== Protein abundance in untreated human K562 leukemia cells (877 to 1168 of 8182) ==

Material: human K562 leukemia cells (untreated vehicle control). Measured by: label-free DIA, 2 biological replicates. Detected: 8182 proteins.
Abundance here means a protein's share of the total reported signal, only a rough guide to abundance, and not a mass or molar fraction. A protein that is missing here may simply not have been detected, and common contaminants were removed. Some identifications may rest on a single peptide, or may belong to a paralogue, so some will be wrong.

RO60, RNA-binding protein RO60	0.021%
CHD8, Chromodomain-helicase-DNA-binding protein 8	0.021%
TRABD, TraB domain-containing protein	0.021%
MTOR, Serine/threonine-protein kinase mTOR	0.021%
CTPS1, CTP synthase 1	0.021%
ACTR3, Actin-related protein 3	0.021%
RPS17, Small ribosomal subunit protein eS17	0.021%
DUT, Deoxyuridine 5'-triphosphate nucleotidohydrolase, mitochondrial	0.021%
GTSE1, G2 and S phase-expressed protein 1	0.021%
RANGAP1, Ran GTPase-activating protein 1	0.021%
PPP1CA, Serine/threonine-protein phosphatase PP1-alpha catalytic subunit	0.021%
ACOT9, Acyl-coenzyme A thioesterase 9, mitochondrial	0.021%
PRKAR2A, cAMP-dependent protein kinase type II-alpha regulatory subunit	0.021%
PAK4, Serine/threonine-protein kinase PAK 4	0.021%
DCAF13, DDB1- and CUL4-associated factor 13	0.021%
CAP1, Adenylyl cyclase-associated protein 1	0.021%
UBE4A, Ubiquitin conjugation factor E4 A	0.021%
CPSF6, Cleavage and polyadenylation specificity factor subunit 6	0.02%
DHODH, Dihydroorotate dehydrogenase (quinone), mitochondrial	0.02%
NAXE, NAD(P)H-hydrate epimerase	0.02%
SF3A3, Splicing factor 3A subunit 3	0.02%
FAH, Fumarylacetoacetase	0.02%
OTUD4, OTU domain-containing protein 4	0.02%
GSPT1, Eukaryotic peptide chain release factor GTP-binding subunit ERF3A	0.02%
KIF13B, Kinesin-like protein KIF13B	0.02%
PYGL, Glycogen phosphorylase, liver form	0.02%
PSMD4, 26S proteasome non-ATPase regulatory subunit 4	0.02%
DDB1, DNA damage-binding protein 1	0.02%
NUP210, Nuclear pore membrane glycoprotein 210	0.02%
RCC1, Regulator of chromosome condensation	0.02%
IGF2BP3, Insulin-like growth factor 2 mRNA-binding protein 3	0.02%
FLNB, Filamin-B	0.02%
IQGAP1, Ras GTPase-activating-like protein IQGAP1	0.02%
RAD23A, UV excision repair protein RAD23 homolog A	0.02%
PSMC5, 26S proteasome regulatory subunit 8	0.02%
SF3A1, Splicing factor 3A subunit 1	0.02%
PTPN18, Tyrosine-protein phosphatase non-receptor type 18	0.02%
IKBIP, Inhibitor of nuclear factor kappa-B kinase-interacting protein	0.02%
TIPRL, TIP41-like protein	0.02%
RAP1B, Ras-related protein Rap-1b	0.02%
GDI1, Rab GDP dissociation inhibitor alpha	0.02%
RBM14, RNA-binding protein 14	0.02%
ITSN2, Intersectin-2	0.02%
EBNA1BP2, Probable rRNA-processing protein EBP2	0.02%
SNX2, Sorting nexin-2	0.02%
NOP58, Nucleolar protein 58	0.02%
DLAT, Dihydrolipoyllysine-residue acetyltransferase component of pyruvate dehydrogenase complex, mitochondrial	0.02%
DNAJC2, DnaJ homolog subfamily C member 2	0.02%
TMED9, Transmembrane emp24 domain-containing protein 9	0.02%
UBA6, Ubiquitin-like modifier-activating enzyme 6	0.02%
DCLRE1C, Protein artemis	0.02%
PDS5B, Sister chromatid cohesion protein PDS5 homolog B	0.02%
GBF1, Golgi-specific brefeldin A-resistance guanine nucleotide exchange factor 1	0.02%
THUMPD1, THUMP domain-containing protein 1	0.02%
NSD3, Histone-lysine N-methyltransferase NSD3	0.02%
HK1, Hexokinase-1	0.02%
NCOA5, Nuclear receptor coactivator 5	0.02%
XPO4, Exportin-4	0.02%
UBE2D1, Ubiquitin-conjugating enzyme E2 D1	0.02%
ESYT1, Extended synaptotagmin-1	0.019%
ALDH1B1, Aldehyde dehydrogenase X, mitochondrial	0.019%
MTIF2, Translation initiation factor IF-2, mitochondrial	0.019%
ASNS, Asparagine synthetase [glutamine-hydrolyzing]	0.019%
METTL13, eEF1A lysine and N-terminal methyltransferase	0.019%
TUBB2A, Tubulin beta-2A chain	0.019%
CYCS, Cytochrome c	0.019%
PLD1, Phospholipase D1	0.019%
HTATIP2, Protein HTATIP2	0.019%
UBE2M, NEDD8-conjugating enzyme Ubc12	0.019%
SCML2, Sex comb on midleg-like protein 2	0.019%
ADAM10, Disintegrin and metalloproteinase domain-containing protein 10	0.019%
RAB15, Ras-related protein Rab-15	0.019%
SRC, Proto-oncogene tyrosine-protein kinase Src	0.019%
C11orf68, UPF0696 protein C11orf68	0.019%
PSMA2, Proteasome subunit alpha type-2	0.019%
RPA2, Replication protein A 32 kDa subunit	0.019%
MRM3, rRNA methyltransferase 3, mitochondrial	0.019%
PAK2, Serine/threonine-protein kinase PAK 2	0.019%
RPL18A, Large ribosomal subunit protein eL20	0.019%
DNAJC8, DnaJ homolog subfamily C member 8	0.019%
CAPN1, Calpain-1 catalytic subunit	0.019%
TOPBP1, DNA topoisomerase 2-binding protein 1	0.019%
CPNE3, Copine-3	0.019%
PPP2R1A, Serine/threonine-protein phosphatase 2A 65 kDa regulatory subunit A alpha isoform	0.019%
UBA2, SUMO-activating enzyme subunit 2	0.019%
PGGT1B, Geranylgeranyl transferase type-1 subunit beta	0.019%
CMTR2, Cap-specific mRNA (nucleoside-2'-O-)-methyltransferase 2	0.019%
SIN3A, Paired amphipathic helix protein Sin3a	0.019%
BCAT1, Branched-chain-amino-acid aminotransferase, cytosolic	0.019%
RBM12B, RNA-binding protein 12B	0.019%
SLC2A3, Solute carrier family 2, facilitated glucose transporter member 3	0.019%
DDX19B, ATP-dependent RNA helicase DDX19B	0.019%
CC2D1B, Coiled-coil and C2 domain-containing protein 1B	0.019%
FLOT1, Flotillin-1	0.019%
PFKL, ATP-dependent 6-phosphofructokinase, liver type	0.019%
CKAP5, Cytoskeleton-associated protein 5	0.019%
SON, Protein SON	0.019%
HIP1R, Huntingtin-interacting protein 1-related protein	0.019%
KIF5B, Kinesin-1 heavy chain	0.019%
GLOD4, Glyoxalase domain-containing protein 4	0.019%
URI1, Unconventional prefoldin RPB5 interactor 1	0.019%
CCT7, T-complex protein 1 subunit eta	0.019%
DNAJB1, DnaJ homolog subfamily B member 1	0.019%
TIMM13, Mitochondrial import inner membrane translocase subunit Tim13	0.019%
AP2A2, AP-2 complex subunit alpha-2	0.019%
CHMP4B, Charged multivesicular body protein 4b	0.019%
USP24, Ubiquitin carboxyl-terminal hydrolase 24	0.018%
USP36, Ubiquitin carboxyl-terminal hydrolase 36	0.018%
UQCRC2, Cytochrome b-c1 complex subunit 2, mitochondrial	0.018%
WDR43, WD repeat-containing protein 43	0.018%
DST, Dystonin	0.018%
MTREX, Exosome RNA helicase MTR4	0.018%
MDN1, Midasin	0.018%
AGPS, Alkyldihydroxyacetonephosphate synthase, peroxisomal	0.018%
BUB1, Mitotic checkpoint serine/threonine-protein kinase BUB1	0.018%
APIP, Methylthioribulose-1-phosphate dehydratase	0.018%
ARPC5, Actin-related protein 2/3 complex subunit 5	0.018%
TFAM, Transcription factor A, mitochondrial	0.018%
ALG8, Dolichyl pyrophosphate Glc1Man9GlcNAc2 alpha-1,3-glucosyltransferase	0.018%
XPO5, Exportin-5	0.018%
HELZ2, 3'-5' exoribonuclease HELZ2	0.018%
FBXW5, F-box/WD repeat-containing protein 5	0.018%
UBA3, NEDD8-activating enzyme E1 catalytic subunit	0.018%
DNAJC7, DnaJ homolog subfamily C member 7	0.018%
PPM1F, Protein phosphatase 1F	0.018%
ERO1A, ERO1-like protein alpha	0.018%
PTTG1, Securin	0.018%
SNW1, SNW domain-containing protein 1	0.018%
DNAJA2, DnaJ homolog subfamily A member 2	0.018%
AFTPH, Aftiphilin	0.018%
LBR, Delta(14)-sterol reductase LBR	0.018%
INPPL1, Phosphatidylinositol 3,4,5-trisphosphate 5-phosphatase 2	0.018%
S100A11, Protein S100-A11	0.018%
PNPLA6, Patatin-like phospholipase domain-containing protein 6	0.018%
MAPRE2, Microtubule-associated protein RP/EB family member 2	0.018%
SEPSECS, O-phosphoseryl-tRNA(Sec) selenium transferase	0.018%
MAN2A2, Alpha-mannosidase 2x	0.018%
SEC23B, Protein transport protein Sec23B	0.018%
PAFAH1B2, Platelet-activating factor acetylhydrolase IB subunit alpha2	0.018%
OXCT1, Succinyl-CoA:3-ketoacid coenzyme A transferase 1, mitochondrial	0.018%
PTMA, Prothymosin alpha	0.018%
HEATR5A, HEAT repeat-containing protein 5A	0.018%
ARHGEF6, Rho guanine nucleotide exchange factor 6	0.018%
SACM1L, Phosphatidylinositol-3-phosphatase SAC1	0.018%
CORO1B, Coronin-1B	0.018%
SDHB, Succinate dehydrogenase [ubiquinone] iron-sulfur subunit, mitochondrial	0.018%
UCHL5, Ubiquitin carboxyl-terminal hydrolase isozyme L5	0.018%
UQCRC1, Cytochrome b-c1 complex subunit 1, mitochondrial	0.018%
GATA1, Erythroid transcription factor	0.018%
PUS10, tRNA pseudouridine synthase Pus10	0.018%
TGM2, Protein-glutamine gamma-glutamyltransferase 2	0.018%
NCLN, BOS complex subunit NCLN	0.018%
PPM1B, Protein phosphatase 1B	0.018%
PICALM, Phosphatidylinositol-binding clathrin assembly protein	0.018%
AP1G1, AP-1 complex subunit gamma-1	0.018%
DDX6, Probable ATP-dependent RNA helicase DDX6	0.018%
BCCIP, BRCA2 and CDKN1A-interacting protein	0.018%
CDK5RAP2, CDK5 regulatory subunit-associated protein 2	0.018%
G3BP2, Ras GTPase-activating protein-binding protein 2	0.018%
MID1IP1, Mid1-interacting protein 1	0.018%
CROT, Peroxisomal carnitine O-octanoyltransferase	0.018%
BCAS3, BCAS3 microtubule associated cell migration factor	0.018%
TFG, Protein TFG	0.018%
HMGB3, High mobility group protein B3	0.018%
ATP6V1B2, V-type proton ATPase subunit B, brain isoform	0.018%
PTMS, Parathymosin	0.018%
ASXL2, Putative Polycomb group protein ASXL2	0.018%
SRM, Spermidine synthase	0.018%
INTS3, Integrator complex subunit 3	0.018%
GOLGA4, Golgin subfamily A member 4	0.018%
GNL3L, Guanine nucleotide-binding protein-like 3-like protein	0.018%
DPP3, Dipeptidyl peptidase 3	0.018%
ATP2A2, Sarcoplasmic/endoplasmic reticulum calcium ATPase 2	0.018%
BMP2K, BMP-2-inducible protein kinase	0.018%
CENPF, Centromere protein F	0.018%
VASP, Vasodilator-stimulated phosphoprotein	0.018%
OCIAD1, OCIA domain-containing protein 1	0.018%
IDH3G, Isocitrate dehydrogenase [NAD] subunit gamma, mitochondrial	0.018%
HIP1, Huntingtin-interacting protein 1	0.018%
LETM1, Mitochondrial proton/calcium exchanger protein	0.017%
PSMB5, Proteasome subunit beta type-5	0.017%
ARPC2, Actin-related protein 2/3 complex subunit 2	0.017%
CSNK2A1, Casein kinase II subunit alpha	0.017%
STAT5A, Signal transducer and activator of transcription 5A	0.017%
MAP3K20, Mitogen-activated protein kinase kinase kinase 20	0.017%
WDR82, WD repeat-containing protein 82	0.017%
EIF4G2, Eukaryotic translation initiation factor 4 gamma 2	0.017%
ALDH9A1, 4-trimethylaminobutyraldehyde dehydrogenase	0.017%
CCAR2, Cell cycle and apoptosis regulator protein 2	0.017%
ELOB, Elongin-B	0.017%
ATG13, Autophagy-related protein 13	0.017%
HAT1, Histone acetyltransferase type B catalytic subunit	0.017%
FARSA, Phenylalanine--tRNA ligase alpha subunit	0.017%
ZC3H15, Zinc finger CCCH domain-containing protein 15	0.017%
CPSF7, Cleavage and polyadenylation specificity factor subunit 7	0.017%
YME1L1, ATP-dependent zinc metalloprotease YME1L1	0.017%
AASDHPPT, L-aminoadipate-semialdehyde dehydrogenase-phosphopantetheinyl transferase	0.017%
NOP56, Nucleolar protein 56	0.017%
DRG1, Developmentally-regulated GTP-binding protein 1	0.017%
DNM1L, Dynamin-1-like protein	0.017%
SUPT16H, FACT complex subunit SPT16	0.017%
MED15, Mediator of RNA polymerase II transcription subunit 15	0.017%
PRRC2C, Protein PRRC2C	0.017%
GRPEL1, GrpE protein homolog 1, mitochondrial	0.017%
DDX20, Probable ATP-dependent RNA helicase DDX20	0.017%
DYNC1H1, Cytoplasmic dynein 1 heavy chain 1	0.017%
POLR3C, DNA-directed RNA polymerase III subunit RPC3	0.017%
NOTCH2, Neurogenic locus notch homolog protein 2	0.017%
TRIP6, Thyroid receptor-interacting protein 6	0.017%
MGA, MAX gene-associated protein	0.017%
MARK2, Serine/threonine-protein kinase MARK2	0.017%
TPR, Nucleoprotein TPR	0.017%
LZTFL1, Leucine zipper transcription factor-like protein 1	0.017%
TRAPPC10, Trafficking protein particle complex subunit 10	0.017%
PLEKHA4, Pleckstrin homology domain-containing family A member 4	0.017%
ARMC9, LisH domain-containing protein ARMC9	0.017%
ENSA, Alpha-endosulfine	0.017%
RPL10A, Large ribosomal subunit protein uL1	0.017%
ADRM1, Proteasomal ubiquitin receptor ADRM1	0.017%
IFT25, Intraflagellar transport protein 25 homolog	0.017%
RPS15, Small ribosomal subunit protein uS19	0.017%
SSRP1, FACT complex subunit SSRP1	0.017%
NOA1, Nitric oxide-associated protein 1	0.017%
H2AZ1/H2AZ2, Histone H2A.Z	0.017%
NDUFS2, NADH dehydrogenase [ubiquinone] iron-sulfur protein 2, mitochondrial	0.017%
TRA2A, Transformer-2 protein homolog alpha	0.017%
PSMA6, Proteasome subunit alpha type-6	0.017%
JPT2, Jupiter microtubule associated homolog 2	0.017%
USP15, Ubiquitin carboxyl-terminal hydrolase 15	0.017%
TRIP12, E3 ubiquitin-protein ligase TRIP12	0.017%
FKBP2, Peptidyl-prolyl cis-trans isomerase FKBP2	0.017%
TOR1AIP1, Torsin-1A-interacting protein 1	0.017%
RPS2, Small ribosomal subunit protein uS5	0.017%
PLEKHA5, Pleckstrin homology domain-containing family A member 5	0.017%
PLCG1, 1-phosphatidylinositol 4,5-bisphosphate phosphodiesterase gamma-1	0.017%
NQO2, Ribosyldihydronicotinamide dehydrogenase [quinone]	0.017%
CNPY3, Protein canopy homolog 3	0.016%
PPOX, Protoporphyrinogen oxidase	0.016%
MAP2K2, Dual specificity mitogen-activated protein kinase kinase 2	0.016%
USP8, Ubiquitin carboxyl-terminal hydrolase 8	0.016%
UBTF, Nucleolar transcription factor 1	0.016%
FAM120A, Constitutive coactivator of PPAR-gamma-like protein 1	0.016%
UBXN1, UBX domain-containing protein 1	0.016%
TGFBR1, TGF-beta receptor type-1	0.016%
GCN1, Stalled ribosome sensor GCN1	0.016%
RAB3GAP1, Rab3 GTPase-activating protein catalytic subunit	0.016%
BZW2, eIF5-mimic protein 1	0.016%
USP5, Ubiquitin carboxyl-terminal hydrolase 5	0.016%
PCSK6, Proprotein convertase subtilisin/kexin type 6	0.016%
CARS1, Cysteine--tRNA ligase, cytoplasmic	0.016%
ABT1, Activator of basal transcription 1	0.016%
SKP1, S-phase kinase-associated protein 1	0.016%
ALDH16A1, Aldehyde dehydrogenase family 16 member A1	0.016%
METAP1D, Methionine aminopeptidase 1D, mitochondrial	0.016%
DSCC1, Sister chromatid cohesion protein DCC1	0.016%
PPP1R9B, Neurabin-2	0.016%
SNRNP200, U5 small nuclear ribonucleoprotein 200 kDa helicase	0.016%
GALK1, Galactokinase	0.016%
GBE1, 1,4-alpha-glucan-branching enzyme	0.016%
SERPINB1, Leukocyte elastase inhibitor	0.016%
SYPL1, Synaptophysin-like protein 1	0.016%
ELP1, Elongator complex protein 1	0.016%
TELO2, Telomere length regulation protein TEL2 homolog	0.016%
UTP18, U3 small nucleolar RNA-associated protein 18 homolog	0.016%
TEX2, Testis-expressed protein 2	0.016%
APMAP, Adipocyte plasma membrane-associated protein	0.016%
CBX5, Chromobox protein homolog 5	0.016%
SIRT6, NAD-dependent protein deacylase sirtuin-6	0.016%
IDI1, Isopentenyl-diphosphate Delta-isomerase 1	0.016%
IL1RAP, Interleukin-1 receptor accessory protein	0.016%
RRP1B, Ribosomal RNA processing protein 1 homolog B	0.016%
PPP6R2, Serine/threonine-protein phosphatase 6 regulatory subunit 2	0.016%
MIA2, Melanoma inhibitory activity protein 2	0.016%
TIAL1, Nucleolysin TIAR	0.016%
STAT1, Signal transducer and activator of transcription 1-alpha/beta	0.016%
CMIP, C-Maf-inducing protein	0.016%
UBQLN4, Ubiquilin-4	0.016%
MYO18A, Unconventional myosin-XVIIIa	0.016%
DBN1, Drebrin	0.016%
TOP3B, DNA topoisomerase 3-beta-1	0.016%
RPL28, Large ribosomal subunit protein eL28	0.016%
TCOF1, Treacle protein	0.016%
U2SURP, U2 snRNP-associated SURP motif-containing protein	0.016%
KPNA4, Importin subunit alpha-3	0.016%
ECH1, Delta(3,5)-Delta(2,4)-dienoyl-CoA isomerase, mitochondrial	0.016%
NAT10, RNA cytidine acetyltransferase	0.016%
TMX1, Thioredoxin-related transmembrane protein 1	0.016%
NOLC1, Nucleolar and coiled-body phosphoprotein 1	0.016%
SSBP1, Single-stranded DNA-binding protein, mitochondrial	0.016%
GCSH, Glycine cleavage system H protein, mitochondrial	0.016%
NOC4L, Nucleolar complex protein 4 homolog	0.016%
AK2, Adenylate kinase 2, mitochondrial	0.016%